Small intestine lipids in Fads2 knockout versus wild-type mice (negative-mode LC-MS/MS)

Small intestine from young adult male C57BL/6J mice lacking Fads2 was compared with wild-type tissue by reversed-phase lipidomics in negative ion mode. Fads2 encodes delta-6 desaturase, which is needed to convert linoleic and alpha-linolenic acids into arachidonic acid and other long-chain polyunsaturated fatty acids.

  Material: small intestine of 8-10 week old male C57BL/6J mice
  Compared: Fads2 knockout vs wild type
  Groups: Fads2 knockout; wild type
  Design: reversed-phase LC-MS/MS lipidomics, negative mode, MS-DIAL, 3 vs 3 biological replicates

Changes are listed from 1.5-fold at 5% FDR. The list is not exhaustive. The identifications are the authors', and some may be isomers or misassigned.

Of 486 compounds compared, 4 were higher and 28 lower in “Fads2 knockout” than in “wild type”.

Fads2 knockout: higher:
PE O-18:1_20:3: 6.3x; PI 18:0_20:2: 5.3x; PI 18:0_22:5: 4.4x; PI 18:0_20:5: 3x.

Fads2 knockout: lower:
PS 18:0_20:3: 17x; PC 18:0_20:4: 14x; PC 16:0_20:4: 14x; PC O-22:0/20:4: 11x; PC O-24:0/20:4: 9.7x; PE 16:0_20:4: 8.6x; PC O-18:0/20:4: 8.1x; PG 20:4_22:6: 8x; PE O-18:0_22:4: 7.3x; PE O-18:0_20:4: 7.2x; LPC 20:4: 7.2x; PI 16:0_20:4: 6.5x; PS 18:0_20:4: 6.2x; PE 18:0_20:4: 6.1x; PC 17:0_20:4: 6x; PE O-20:1_20:4: 5.6x; PC 16:0_18:3: 5.4x; PI O-18:0/20:4: 5.4x; PE O-18:1/20:4: 5.3x; PC 18:0_22:4: 5.2x; PG 16:0_20:4: 4.8x.
PE O-16:1/22:4: 4.7x; PC 18:0_20:3: 4.6x; PE O-16:1/20:4: 4.1x; PE 18:0_22:4: 3.7x; PI 18:0_20:4: 2.7x; PG 18:0_20:4: 2.7x; PE 18:1_20:4: 2.4x.

Most changes are losses of arachidonate (20:4)-containing phospholipids across PC, PE, ether-linked PE, PS, PI and PG, for example PC 18:0_20:4 about 14-fold lower. A few PI species with 20:2, 20:5 or 22:5 chains rise, consistent with alternative desaturation routes in the absence of delta-6 desaturase. Chain annotations give only carbon number and double bonds, so unusual positional isomers cannot be distinguished from the common ones.